**SCO0200, UspA domain-containing protein, Streptomyces coelicolor**

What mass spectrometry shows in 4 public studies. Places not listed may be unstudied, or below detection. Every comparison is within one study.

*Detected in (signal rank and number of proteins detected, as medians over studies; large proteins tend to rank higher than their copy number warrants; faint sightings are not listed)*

- cultured cells [#700 of 1700 (3 studies, 380 to 1200)]

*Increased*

- 65 h vs 33 h after inoculation (after vs before phosphate depletion) [mycelium of Streptomyces coelicolor M1152 from batch fermentations]: 1.6x (n=3)
- strain 2H1I vs wild type [Streptomyces coelicolor colonies grown on SFM agar]: 55x (n=3)
- strain 8H1B vs wild type [Streptomyces coelicolor colonies grown on SFM agar]: 68x (n=3)
- strain 9H1B vs wild type [Streptomyces coelicolor colonies grown on SFM agar]: 80x (n=3)

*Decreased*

- atrA overexpression vs empty vector, both in scbA deletion strain, 27 h [Streptomyces coelicolor A3(2) scbA deletion strains grown on solid 79NG medium]: 3.5x (n=3)